# EIF2B3 Translation initiation factor eIF2B subunit gamma in Macaca fascicularis

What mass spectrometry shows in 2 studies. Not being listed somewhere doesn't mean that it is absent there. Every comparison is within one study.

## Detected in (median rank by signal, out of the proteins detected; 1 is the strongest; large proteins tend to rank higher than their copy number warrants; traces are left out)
spinal cord; no. 2200 of 5200 (1 study)
liver; no. 2200 of 4300 (1 study)
cerebral cortex; no. 2600 of 5300 (1 study)